**Uncharacterized protein (LOC100191713) in Zea mays**

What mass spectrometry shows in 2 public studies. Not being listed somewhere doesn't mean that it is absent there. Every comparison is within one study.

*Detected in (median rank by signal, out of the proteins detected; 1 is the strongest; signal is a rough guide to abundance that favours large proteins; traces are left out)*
• leaf  #700 of 1500 (1 study)

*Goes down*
• RuBisCO-depleted leaf extracts of maize inbred B73; drought (10 days) vs well-watered, in inbred B73: 1.8x (n=3)
• leaves of popcorn maize seedlings of the osmotic-tolerant inbred line 1824-2; PEG osmotic stress vs control in tolerant line: 1.7x (n=3)
• leaves of popcorn maize seedlings of the osmotic-sensitive inbred line 1877-3; PEG osmotic stress vs control in sensitive line: 3.2x (n=3)